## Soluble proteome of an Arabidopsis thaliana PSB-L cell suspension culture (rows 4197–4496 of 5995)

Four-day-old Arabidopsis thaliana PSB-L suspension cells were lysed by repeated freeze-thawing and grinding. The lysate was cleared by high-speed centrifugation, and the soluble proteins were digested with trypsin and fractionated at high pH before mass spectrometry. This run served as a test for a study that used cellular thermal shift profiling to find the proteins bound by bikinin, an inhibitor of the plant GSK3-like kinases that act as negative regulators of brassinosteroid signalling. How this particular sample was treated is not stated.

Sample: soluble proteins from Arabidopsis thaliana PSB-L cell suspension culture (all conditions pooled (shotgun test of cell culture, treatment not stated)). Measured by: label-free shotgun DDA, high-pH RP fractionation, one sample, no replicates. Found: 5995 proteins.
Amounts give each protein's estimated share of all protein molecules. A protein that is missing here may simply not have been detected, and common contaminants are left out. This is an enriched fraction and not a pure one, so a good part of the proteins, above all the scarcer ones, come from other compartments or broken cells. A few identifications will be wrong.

| rank | gene | description | amount (ppm) |
| --- | --- | --- | --- |
| 4197 | At3g01980 | NAD(P)-binding Rossmann-fold superfamily protein | 7.9 |
| 4198 | At5g13260 | Myosin | 7.9 |
| 4199 | MIRO2 | Mitochondrial Rho GTPase 2 | 7.9 |
| 4200 | SAP2 | Eukaryotic aspartyl protease family protein | 7.9 |
| 4201 | ELP6 | Elongator complex protein 6 | 7.9 |
| 4202 | SS4 | Probable starch synthase 4, chloroplastic/amyloplastic | 7.9 |
| 4203 | LPAT2 | 1-acyl-sn-glycerol-3-phosphate acyltransferase 2 | 7.9 |
| 4204 | NEDD1 | Protein NEDD1 | 7.9 |
| 4205 | At3g49140 | Uncharacterized protein At3g49140 | 7.9 |
| 4206 | At5g11910 | Alpha/beta-Hydrolases superfamily protein | 7.9 |
| 4207 | At1g74640 | Alpha/beta-Hydrolases superfamily protein | 7.9 |
| 4208 | At3g50860 | AP-3 complex subunit sigma | 7.9 |
| 4209 | SRL1 | Pre-mRNA splicing factor SR-like 1 | 7.9 |
| 4210 | MAGL5 | Alpha/beta-Hydrolases superfamily protein | 7.9 |
| 4211 | At3g19080 | SWIB complex BAF60b domain-containing protein | 7.9 |
| 4212 | AHL | 3',5'-bisphosphate nucleotidase AHL | 7.9 |
| 4213 | CLD1 | Alpha/beta-Hydrolases superfamily protein | 7.8 |
| 4214 | PUB41 | U-box domain-containing protein 41 | 7.8 |
| 4215 | ATG18B | Autophagy-related protein 18b | 7.8 |
| 4216 | AL2 | PHD finger protein ALFIN-LIKE 2 | 7.8 |
| 4217 | TRM4A | S-adenosyl-L-methionine-dependent methyltransferases superfamily protein | 7.8 |
| 4218 | F15G16.210 | Eukaryotic aspartyl protease family protein | 7.8 |
| 4219 | RABA1B | Ras-related protein RABA1b | 7.8 |
| 4220 | GIP1L | GBF-interacting protein 1-like | 7.8 |
| 4221 | At5g01210 | AT5g01210/F7J8_190 | 7.8 |
| 4222 | PCMP-H32 | Putative pentatricopeptide repeat-containing protein At3g23330 | 7.8 |
| 4223 | At3g17160 | At3g17160 | 7.8 |
| 4224 | SCPL42 | Serine carboxypeptidase-like 42 | 7.8 |
| 4225 | NUDT27 | Nudix hydrolase 27, chloroplastic | 7.7 |
| 4226 | ACBP5 | Acyl-CoA-binding domain-containing protein 5 | 7.7 |
| 4227 | TIC32 | Short-chain dehydrogenase TIC 32, chloroplastic | 7.7 |
| 4228 | MitHPPK/DHPS | Folate synthesis bifunctional protein, mitochondrial | 7.7 |
| 4229 | At1g73180 | Eukaryotic translation initiation factor 2A | 7.7 |
| 4230 | HON4 | Winged-helix DNA-binding transcription factor family protein | 7.7 |
| 4231 | SPK1 | Guanine nucleotide exchange factor SPIKE 1 | 7.7 |
| 4232 | HUB1 | E3 ubiquitin-protein ligase BRE1-like 1 | 7.7 |
| 4233 | MTERF7 | Mitochondrial transcription termination factor family protein | 7.7 |
| 4234 | SETH3 | Probable arabinose 5-phosphate isomerase | 7.6 |
| 4235 | At1g01920 | SET domain-containing protein | 7.6 |
| 4236 | RPN2 | Dolichyl-diphosphooligosaccharide--protein glycosyltransferase subunit 2 | 7.6 |
| 4237 | ATP23 | Mitochondrial inner membrane protease ATP23 | 7.6 |
| 4238 | RH40 | DEAD-box ATP-dependent RNA helicase 40 | 7.6 |
| 4239 | MJC20.20 | Dbj|BAA84809.1 | 7.6 |
| 4240 | A39 | Aspartic proteinase 39 | 7.6 |
| 4241 | CCP1 | At2g34560 | 7.6 |
| 4242 | At1g14910 | Putative clathrin assembly protein At1g14910 | 7.6 |
| 4243 | LA2 | La protein 2 | 7.6 |
| 4244 | At4g30310 | FGGY carbohydrate kinase domain-containing protein | 7.6 |
| 4245 | At2g04235 | Knl1 C-terminal RWD domain-containing protein | 7.6 |
| 4246 | At2g18630 | UPF0496 protein At2g18630 | 7.6 |
| 4247 | NOL | Chlorophyll(ide) b reductase NOL, chloroplastic | 7.5 |
| 4248 | At1g78890 | At1g78890 | 7.5 |
| 4249 | DAO1 | 2-oxoglutarate-dependent dioxygenase DAO | 7.5 |
| 4250 | At1g26520 | At1g26520 | 7.5 |
| 4251 | At4g10110 | At4g10100 | 7.5 |
| 4252 | PTAC2 | Pentatricopeptide repeat-containing protein At1g74850, chloroplastic | 7.5 |
| 4253 | SERK2 | Somatic embryogenesis receptor kinase 2 | 7.5 |
| 4254 | UBP1B | Oligouridylate-binding protein 1B | 7.5 |
| 4255 | F3H | Naringenin,2-oxoglutarate 3-dioxygenase | 7.5 |
| 4256 | At5g24750 | Glycosyltransferase | 7.5 |
| 4257 | FAS4 | ATP-dependent RNA helicase DEAH13 | 7.5 |
| 4258 | RH57 | DEAD-box ATP-dependent RNA helicase 57 | 7.4 |
| 4259 | UBC6 | Ubiquitin-conjugating enzyme E2 6 | 7.4 |
| 4260 | SKIP22 | F-box protein SKIP22 | 7.4 |
| 4261 | HIR1 | Hypersensitive-induced response protein 1 | 7.4 |
| 4262 | AVPL1 | Pyrophosphate-energized membrane proton pump 2 | 7.4 |
| 4263 | WLIN2A | LIM domain-containing protein WLIM2a | 7.4 |
| 4264 | SOQ1 | Protein SUPPRESSOR OF QUENCHING 1, chloroplastic | 7.4 |
| 4265 | POLIA | DNA polymerase I A, chloroplastic/mitochondrial | 7.4 |
| 4266 | At4g10100 | Molybdopterin synthase sulfur carrier subunit | 7.4 |
| 4267 | MSF3.23 | SET domain-containing protein | 7.4 |
| 4268 | GRXC1 | Glutaredoxin-C1 | 7.4 |
| 4269 | AAE18 | Probable acyl-activating enzyme 18, peroxisomal | 7.4 |
| 4270 | MAPDA | N6-mAMP deaminase | 7.4 |
| 4271 | NEK7 | Serine/threonine-protein kinase Nek7 | 7.4 |
| 4272 | NRPC1 | DNA-directed RNA polymerase III subunit 1 | 7.3 |
| 4273 | At4g05400 | At4g05400 | 7.3 |
| 4274 | SHBY | Vacuolar protein sorting-associated protein, putative (DUF1162) | 7.3 |
| 4275 | DRP1C | Phragmoplastin DRP1C | 7.3 |
| 4276 | CKL1/CKL12 | Casein kinase 1-like protein 1 | 7.3 |
| 4277 | At1g32860 | Glucan endo-1,3-beta-glucosidase 11 | 7.3 |
| 4278 | AUXILIN-LIKE3 | At1g21660 | 7.3 |
| 4279 | ISE2 | DExH-box ATP-dependent RNA helicase DExH15 chloroplastic | 7.3 |
| 4280 | At1g17330 | At1g17330 | 7.3 |
| 4281 | FKBP19 | Peptidyl-prolyl cis-trans isomerase FKBP19, chloroplastic | 7.3 |
| 4282 | NUDT16 | Nudix hydrolase 16, mitochondrial | 7.3 |
| 4283 | PSBQ1 | Oxygen-evolving enhancer protein 3-1, chloroplastic | 7.3 |
| 4284 | At3g24190 | AT3g24190/MUJ8_17 | 7.3 |
| 4285 | PAPS4 | Nuclear poly(A) polymerase 4 | 7.3 |
| 4286 | NOT2A | NOT2 / NOT3 / NOT5 family | 7.3 |
| 4287 | At4g30990 | ARM repeat superfamily protein | 7.3 |
| 4288 | At3g20430 | Phosphorylated adapter RNA export protein | 7.2 |
| 4289 | ATTIM21L-2 | At3g56430 | 7.2 |
| 4290 | DRB1 | Double-stranded RNA-binding protein 1 | 7.2 |
| 4291 | LAP3 | Leucine aminopeptidase 3, chloroplastic | 7.2 |
| 4292 | SMC2-1 | Structural maintenance of chromosomes protein 2-1 | 7.2 |
| 4293 | EMB2204 | UPF0725 protein EMB2204 | 7.2 |
| 4294 | APUM5 | Pumilio homolog 5 | 7.2 |
| 4295 | KINB2 | SNF1-related protein kinase regulatory subunit beta-2 | 7.2 |
| 4296 | MED17 | Mediator of RNA polymerase II transcription subunit 17 | 7.2 |
| 4297 | SHH2 | Protein SAWADEE HOMEODOMAIN HOMOLOG 2 | 7.2 |
| 4298 | At1g08050 | T6D22.13 | 7.2 |
| 4299 | RDR6 | RNA-dependent RNA polymerase 6 | 7.2 |
| 4300 | AGD7 | ADP-ribosylation factor GTPase-activating protein AGD7 | 7.2 |
| 4301 | CBSX2 | CBS domain-containing protein CBSX2, chloroplastic | 7.2 |
| 4302 | RPS11C | Small ribosomal subunit protein uS17x | 7.2 |
| 4303 | At3g62110 | AT3g62110 | 7.1 |
| 4304 | At5g47940 | 40S ribosomal protein S27 | 7.1 |
| 4305 | SAC9 | Probable phosphoinositide phosphatase SAC9 | 7.1 |
| 4306 | RPL13 | Large ribosomal subunit protein uL13c | 7.1 |
| 4307 | At4g18372 | Small nuclear ribonucleoprotein family protein | 7.1 |
| 4308 | At1g56345 | RNA pseudouridine synthase 1 | 7.1 |
| 4309 | SEU | Transcriptional corepressor SEUSS | 7.1 |
| 4310 | HP30-1 | Chloroplastic import inner membrane translocase subunit HP30-1 | 7.1 |
| 4311 | At1g64490 | At1g64490 | 7.1 |
| 4312 | At5g39900 | Translation factor GUF1 homolog, mitochondrial | 7.1 |
| 4313 | MSL10 | Mechanosensitive ion channel protein 10 | 7.1 |
| 4314 | FSD2 | Superoxide dismutase [Fe] 2, chloroplastic | 7.1 |
| 4315 | At1g36320 | At1g36320/F7F23_4 | 7.1 |
| 4316 | MAD2 | Mitotic spindle checkpoint protein MAD2 | 7.1 |
| 4317 | SES1 | Nucleophosmin | 7.1 |
| 4318 | EOL1 | Protein ENHANCER OF LHP1 1 | 7.1 |
| 4319 | At1g23950 | UPF0725 protein At1g23950 | 7.1 |
| 4320 | At4g24380 | At4g24380 | 7.1 |
| 4321 | At1g63210 | Transcription elongation factor SPT6-like | 7.1 |
| 4322 | MSJ1.22 | fructose-bisphosphatase | 7.1 |
| 4323 | At1g55830 | Coiled-coil protein | 7.1 |
| 4324 | PAT1H1 | Protein PAT1 homolog 1 | 7.1 |
| 4325 | ROPGAP6 | Rho GTPase-activating protein 6 | 7 |
| 4326 | At4g28260 | Acyl-UDP-N-acetylglucosamine O-acyltransferase | 7 |
| 4327 | RRP4 | Exosome complex component RRP4 homolog | 7 |
| 4328 | ENGB-3 | P-loop containing nucleoside triphosphate hydrolases superfamily protein | 7 |
| 4329 | At4g12590 | ER membrane protein complex subunit 3 | 7 |
| 4330 | OST1B | Dolichyl-diphosphooligosaccharide--protein glycosyltransferase subunit 1B | 7 |
| 4331 | ARI2 | Probable E3 ubiquitin-protein ligase ARI2 | 7 |
| 4332 | ECH | Golgi apparatus membrane protein-like protein ECHIDNA | 7 |
| 4333 | TBL39 | Protein trichome birefringence-like 39 | 7 |
| 4334 | GCP1 | Probable tRNA N6-adenosine threonylcarbamoyltransferase, mitochondrial | 6.9 |
| 4335 | TOC159 | Translocase of chloroplast 159, chloroplastic | 6.9 |
| 4336 | ISA2 | Isoamylase 2, chloroplastic | 6.9 |
| 4337 | At3g13940 | DNA binding / DNA-directed RNA polymerase | 6.9 |
| 4338 | At2g20710 | Pentatricopeptide repeat-containing protein At2g20710, mitochondrial | 6.9 |
| 4339 | At4g29890 | Choline monooxygenase, chloroplastic | 6.9 |
| 4340 | FIB1 | rRNA 2'-O-methyltransferase fibrillarin 1 | 6.9 |
| 4341 | At1g31850/ERD3 | Probable methyltransferase PMT20 | 6.9 |
| 4342 | PAS1 | Peptidyl-prolyl cis-trans isomerase PASTICCINO1 | 6.9 |
| 4343 | SKI2 | DExH-box ATP-dependent RNA helicase DExH11 | 6.9 |
| 4344 | At2g31740 | S-adenosyl-L-methionine-dependent methyltransferases superfamily protein | 6.9 |
| 4345 | RABB1C | Ras-related protein RABB1c | 6.9 |
| 4346 | MTERF1 | Transcription termination factor MTEF1, chloroplastic | 6.9 |
| 4347 | EMB1974 | NHL domain-containing protein | 6.9 |
| 4348 | NPU | ATP-dependent helicase/deoxyribonuclease subunit B | 6.9 |
| 4349 | MNC17.12 | Myosin heavy chain-like protein | 6.9 |
| 4350 | At1g75230 | DNA glycosylase superfamily protein | 6.9 |
| 4351 | At4g21460 | Ribosomal protein S24/S35 | 6.9 |
| 4352 | EIF6-1 | Eukaryotic translation initiation factor 6-1 | 6.9 |
| 4353 | SQE3 | Squalene epoxidase 3 | 6.9 |
| 4354 | PAH2 | Phosphatidate phosphatase PAH2 | 6.9 |
| 4355 | MBL20.10 | LETM1-like protein | 6.9 |
| 4356 | RH42 | DEAD-box ATP-dependent RNA helicase 42 | 6.9 |
| 4357 | At4g27900 | CCT motif family protein | 6.8 |
| 4358 | At3g62470 | Pentatricopeptide repeat-containing protein At3g62470, mitochondrial | 6.8 |
| 4359 | SETH5 | Transducin family protein / WD-40 repeat family protein | 6.8 |
| 4360 | RPS10C | Small ribosomal subunit protein eS10x | 6.8 |
| 4361 | SYP32 | Syntaxin-32 | 6.8 |
| 4362 | PSF1 | At1g80190 | 6.8 |
| 4363 | MORF4 | Multiple organellar RNA editing factor 4, mitochondrial | 6.8 |
| 4364 | At1g04420 | NAD(P)-linked oxidoreductase superfamily protein | 6.8 |
| 4365 | At1g47840 | Hexokinase-like 1 protein | 6.8 |
| 4366 | BPL5 | At5g46870 | 6.8 |
| 4367 | B'DELTA | Serine/threonine protein phosphatase 2A 55 kDa regulatory subunit B' delta isoform | 6.8 |
| 4368 | CYP37 | Peptidyl-prolyl cis-trans isomerase CYP37, chloroplastic | 6.8 |
| 4369 | OMT1 | Flavone 3'-O-methyltransferase 1 | 6.8 |
| 4370 | TRM3 | tRNA (guanosine(18)-2'-O)-methyltransferase TARBP1 | 6.8 |
| 4371 | HEMA1 | Glutamyl-tRNA reductase 1, chloroplastic | 6.7 |
| 4372 | MOP10.2 | AT5g05480/MOP10_2 | 6.7 |
| 4373 | At1g29040 | 50S ribosomal protein L34 | 6.7 |
| 4374 | CXE11 | Probable carboxylesterase 11 | 6.7 |
| 4375 | ATJ6 | Chaperone protein dnaJ 6 | 6.7 |
| 4376 | XRN4 | 5'-3' exoribonuclease 4 | 6.7 |
| 4377 | rsgA | Small ribosomal subunit biogenesis GTPase RsgA 1, mitochondrial | 6.7 |
| 4378 | At5g17510 | Glutamine-rich protein | 6.7 |
| 4379 | At5g13240 | Repressor of RNA polymerase III transcription | 6.7 |
| 4380 | KIN5A | Kinesin-like protein KIN-5A | 6.7 |
| 4381 | At2g32000 | DNA topoisomerase 3-beta | 6.7 |
| 4382 | GATC | Glutamyl-tRNA(Gln) amidotransferase subunit C, chloroplastic/mitochondrial | 6.7 |
| 4383 | At2g24970 | Protein FAM33A | 6.7 |
| 4384 | CFM9 | CRM-domain containing factor CFM9, mitochondrial | 6.7 |
| 4385 | CSN5B | COP9 signalosome complex subunit 5b | 6.7 |
| 4386 | At2g29260 | Tropinone reductase homolog At2g29260, chloroplastic | 6.7 |
| 4387 | rpl23-A | Large ribosomal subunit protein uL23cz/uL23cy | 6.7 |
| 4388 | PHYD | Phytochrome D | 6.7 |
| 4389 | PDF1B | Peptide deformylase 1B, chloroplastic/mitochondrial | 6.7 |
| 4390 | RPL3A | Large ribosomal subunit protein uL3c | 6.7 |
| 4391 | SMG7 | Nonsense-mediated mRNA decay factor SMG7 | 6.7 |
| 4392 | UPM1 | S-adenosyl-L-methionine-dependent uroporphyrinogen III methyltransferase, chloroplastic | 6.7 |
| 4393 | ACC1 | Acetyl-CoA carboxylase 1 | 6.7 |
| 4394 | SBT3.3 | Subtilisin-like protease SBT3.3 | 6.6 |
| 4395 | gpmA1 | 2,3-bisphosphoglycerate-dependent phosphoglycerate mutase 1 | 6.6 |
| 4396 | ALKBH10A | Oxidoreductase, 2OG-Fe(II) oxygenase family protein | 6.6 |
| 4397 | MYH9.9 | Splicing factor, CC1-like protein | 6.6 |
| 4398 | RH50 | DEAD-box ATP-dependent RNA helicase 50 | 6.6 |
| 4399 | CTN | Splicing factor Cactin | 6.6 |
| 4400 | PRT1 | E3 ubiquitin-protein ligase PRT1 | 6.6 |
| 4401 | ZW10 | Centromere/kinetochore protein zw10 homolog | 6.6 |
| 4402 | GRIK2 | Serine/threonine-protein kinase GRIK2 | 6.6 |
| 4403 | STA1 | Protein STABILIZED1 | 6.6 |
| 4404 | ALKBH10B | RNA demethylase ALKBH10B | 6.6 |
| 4405 | BZR1 | Protein BRASSINAZOLE-RESISTANT 1 | 6.6 |
| 4406 | UGT78D1 | Flavonol-3-O-rhamnosyltransferase | 6.6 |
| 4407 | NAGS2 | Probable amino-acid acetyltransferase NAGS2, chloroplastic | 6.5 |
| 4408 | At1g32160 | At1g32160/F3C3_6 | 6.5 |
| 4409 | At1g06240 | Uncharacterized protein At1g06240 | 6.5 |
| 4410 | NPC6 | Non-specific phospholipase C6 | 6.5 |
| 4411 | AGD3 | ADP-ribosylation factor GTPase-activating protein AGD3 | 6.5 |
| 4412 | CXE16 | Probable carboxylesterase 16 | 6.5 |
| 4413 | At3g23540 | Alpha/beta-Hydrolases superfamily protein | 6.5 |
| 4414 | At4g02470 | AAA-type ATPase family protein | 6.5 |
| 4415 | STIPL1 | Septin and tuftelin-interacting protein 1 homolog 1 | 6.5 |
| 4416 | At3g16850 | Pectin lyase-like superfamily protein | 6.5 |
| 4417 | MFB13.23 | Cf-5 disease resistance protein-like | 6.5 |
| 4418 | BGAL9 | Beta-galactosidase 9 | 6.4 |
| 4419 | At4g28450 | DDB1- and CUL4-associated factor 13 | 6.4 |
| 4420 | RBM25 | RNA-binding motif protein 25 | 6.4 |
| 4421 | At1g22510 | E3 ubiquitin-protein ligase RNF170 | 6.4 |
| 4422 | TIC22 | Protein TIC 22, chloroplastic | 6.4 |
| 4423 | At4g37550 | Acetamidase/Formamidase family protein | 6.4 |
| 4424 | AUG1 | AUGMIN subunit 1 | 6.4 |
| 4425 | NPC3 | Non-specific phospholipase C3 | 6.4 |
| 4426 | At5g46580 | Pentatricopeptide repeat-containing protein At5g46580, chloroplastic | 6.4 |
| 4427 | URH2 | Probable uridine nucleosidase 2 | 6.4 |
| 4428 | HAKAI | E3 ubiquitin-protein ligase HAKAI homolog | 6.4 |
| 4429 | RH27 | DEAD-box ATP-dependent RNA helicase 27 | 6.4 |
| 4430 | PP2A5 | Serine/threonine-protein phosphatase PP2A-5 catalytic subunit | 6.3 |
| 4431 | PUKI | Pseudouridine kinase | 6.3 |
| 4432 | P23-2 | Co-chaperone protein p23-2 | 6.3 |
| 4433 | UNG | Uracil-DNA glycosylase, mitochondrial | 6.3 |
| 4434 | VTE4 | Tocopherol O-methyltransferase, chloroplastic | 6.3 |
| 4435 | PDIL2-2 | Protein disulfide-isomerase like 2-2 | 6.3 |
| 4436 | AUG2 | AUGMIN subunit 2 | 6.3 |
| 4437 | CATHB2 | Cathepsin B-like protease 2 | 6.3 |
| 4438 | HLP | Large ribosomal subunit protein uL14mz | 6.3 |
| 4439 | THADA | Thyroid adenoma-associated-like protein | 6.3 |
| 4440 | OHP2 | Light-harvesting complex-like protein OHP2, chloroplastic | 6.3 |
| 4441 | At4g02405 | S-adenosyl-L-methionine-dependent methyltransferases superfamily protein | 6.3 |
| 4442 | At2g05260 | Alpha/beta-Hydrolases superfamily protein | 6.3 |
| 4443 | At2g18330 | AAA-type ATPase family protein | 6.3 |
| 4444 | At5g12010 | AT5g12010/F14F18_180 | 6.3 |
| 4445 | At2g07140 | F-box protein At2g07140 | 6.3 |
| 4446 | At3g22670 | Pentatricopeptide repeat-containing protein At3g22670, mitochondrial | 6.3 |
| 4447 | EML3 | Protein EMSY-LIKE 3 | 6.3 |
| 4448 | At5g23400 | Disease resistance protein-like | 6.3 |
| 4449 | HCS1 | Biotin--protein ligase 1, chloroplastic | 6.3 |
| 4450 | MTERF14 | F8K4.20 protein | 6.2 |
| 4451 | HIT4 | Protein HEAT INTOLERANT 4 | 6.2 |
| 4452 | PUX7 | Plant UBX domain-containing protein 7 | 6.2 |
| 4453 | ALDH3I1 | Aldehyde dehydrogenase family 3 member I1, chloroplastic | 6.2 |
| 4454 | At1g63130 | Pentatricopeptide repeat-containing protein At1g63130, mitochondrial | 6.2 |
| 4455 | AOC3 | Allene oxide cyclase 3, chloroplastic | 6.2 |
| 4456 | P5CSA | Delta-1-pyrroline-5-carboxylate synthase A | 6.2 |
| 4457 | CPL4 | RNA polymerase II C-terminal domain phosphatase-like 4 | 6.2 |
| 4458 | At4g11860 | FAM63A-like protein (DUF544) | 6.2 |
| 4459 | RS31A | Serine/arginine-rich splicing factor RS31A | 6.2 |
| 4460 | HGL1 | Alpha glucosidase-like protein | 6.2 |
| 4461 | ATDOB12 | KIB1-4 beta-propeller domain-containing protein | 6.2 |
| 4462 | At4g29530 | Thiamine phosphate phosphatase-like protein | 6.2 |
| 4463 | RPA3B | Replication protein A 14 kDa subunit B | 6.2 |
| 4464 | FSD3 | Superoxide dismutase [Fe] 3, chloroplastic | 6.2 |
| 4465 | PAP4 | Probable plastid-lipid-associated protein 4, chloroplastic | 6.2 |
| 4466 | PCMP-H44 | Pentatricopeptide repeat-containing protein At2g03880, mitochondrial | 6.2 |
| 4467 | SAHH2 | Adenosylhomocysteinase 2 | 6.2 |
| 4468 | UGT80A2 | Sterol 3-beta-glucosyltransferase UGT80A2 | 6.2 |
| 4469 | ACX1.2 | Putative peroxisomal acyl-coenzyme A oxidase 1.2 | 6.2 |
| 4470 | XDH1/XDH2 | Xanthine dehydrogenase 1 | 6.2 |
| 4471 | GDPD2 | Glycerophosphodiester phosphodiesterase GDPD2 | 6.1 |
| 4472 | At5g49980 | Transport inhibitor response 1-like protein | 6.1 |
| 4473 | CYTC-1/CYTC-2 | Cytochrome c-1 | 6.1 |
| 4474 | TOC132 | Translocase of chloroplast 132, chloroplastic | 6.1 |
| 4475 | At2g19180 | Expressed protein | 6.1 |
| 4476 | WAV2 | Alpha/beta hydrolase domain-containing protein WAV2 | 6.1 |
| 4477 | CYP706A2 | Cytochrome P450 - like protein | 6.1 |
| 4478 | At3g04560 | F7O18.3 protein | 6.1 |
| 4479 | RBK1 | Receptor-like cytosolic serine/threonine-protein kinase RBK1 | 6.1 |
| 4480 | ML5 | Protein MEI2-like 5 | 6.1 |
| 4481 | CPK9 | Calcium-dependent protein kinase 9 | 6.1 |
| 4482 | SYP81 | Syntaxin-81 | 6.1 |
| 4483 | ATHEMN1 | Radical S-adenosyl methionine domain-containing protein 1, mitochondrial | 6.1 |
| 4484 | At4g38090 | AT4G38090 protein | 6.1 |
| 4485 | At3g23300 | Probable methyltransferase PMT1 | 6.1 |
| 4486 | At2g22690 | At2g22690 | 6.1 |
| 4487 | F2N1.39-01 | Chitinase domain-containing protein 1 | 6 |
| 4488 | WIT1 | WPP domain-interacting tail-anchored protein 1 | 6 |
| 4489 | ECA1 | Calcium-transporting ATPase 1, endoplasmic reticulum-type | 6 |
| 4490 | PIMT2 | Protein-L-isoaspartate O-methyltransferase 2 | 6 |
| 4491 | THO1 | THO complex subunit 1 | 6 |
| 4492 | D2HGDH | D-2-hydroxyglutarate dehydrogenase, mitochondrial | 6 |
| 4493 | TRME | At1g78010 | 6 |
| 4494 | CHMP1B/CHMP1A | ESCRT-related protein CHMP1B | 6 |
| 4495 | srpk3 | non-specific serine/threonine protein kinase | 6 |
| 4496 | HIPP33 | Heavy metal-associated isoprenylated plant protein 33 | 6 |